# Glycine max LOC100809281, SMP domain-containing protein

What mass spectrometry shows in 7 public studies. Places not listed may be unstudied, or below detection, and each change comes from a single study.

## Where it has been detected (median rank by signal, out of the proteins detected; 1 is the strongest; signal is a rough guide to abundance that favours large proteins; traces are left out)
- alternative protein food	rank 50 of 4300 (1 study)
- seed	rank 40 of 1800 (2 studies, 40 to 41)
- tempeh (microbial community with Glycine max)	rank 37 of 1100 (1 study)
- tofu	rank 67 of 1300 (1 study)
- miso (microbial community with Glycine max)	rank 98 of 1200 (1 study)
- soy milk	rank 47 of 160 (1 study)

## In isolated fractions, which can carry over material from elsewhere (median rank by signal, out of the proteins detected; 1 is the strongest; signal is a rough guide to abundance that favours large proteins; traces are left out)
- seed, protein isolate	rank 29 of 220 (1 study)

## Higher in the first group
- 50 mM CaCl2 vs water — radicles of germinating soybean seeds — 8.3× (n=3)